Title: Xenopus tropicalis Probable ATP-dependent RNA helicase ddx6 (ddx6)

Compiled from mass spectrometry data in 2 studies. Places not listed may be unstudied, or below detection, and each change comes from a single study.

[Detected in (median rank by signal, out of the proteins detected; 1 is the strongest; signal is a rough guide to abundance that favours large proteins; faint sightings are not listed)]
  embryo  #400 of 1900 (1 study)
  toe tip with claw  #550 of 2100 (1 study)
  toe tip  #960 of 2300 (1 study)
  back skin  #1100 of 2100 (1 study)